DNM3, Dynamin-3 in Macaca mulatta

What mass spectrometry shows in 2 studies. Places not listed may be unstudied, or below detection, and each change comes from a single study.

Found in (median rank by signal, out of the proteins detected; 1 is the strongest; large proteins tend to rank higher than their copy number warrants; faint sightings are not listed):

  hippocampus [#180 of 5800 (1 study)]
  supramarginal gyrus [#220 of 6200 (1 study)]
  superior temporal gyrus [#220 of 6000 (1 study)]
  frontal pole [#280 of 6000 (1 study)]
  hypothalamus [#300 of 6100 (1 study)]
  dorsolateral prefrontal cortex [#360 of 1100 (1 study)]
  pancreas [#810 of 5300 (1 study)]
  femoral artery [#670 of 3500 (1 study)]
  ileocecum [#830 of 5300 (1 study)]
  cecum [#940 of 6500 (1 study)]
  thyroid gland [#980 of 5000 (1 study)]
  primary visual cortex [#490 of 1200 (1 study)]
  entorhinal cortex [#510 of 1300 (1 study)]
  spleen [#1400 of 6400 (1 study)]
  stomach [#1500 of 6600 (1 study)]
  adrenal gland [#1600 of 7100 (1 study)]
  aortic arch [#1400 of 4800 (1 study)]
  carotid artery [#1400 of 4500 (1 study)]
  thymus [#2000 of 6800 (1 study)]
  ovary [#1600 of 4400 (1 study)]
  facial skin [#2300 of 3400 (1 study)]
  pituitary gland [#3800 of 7200 (1 study)]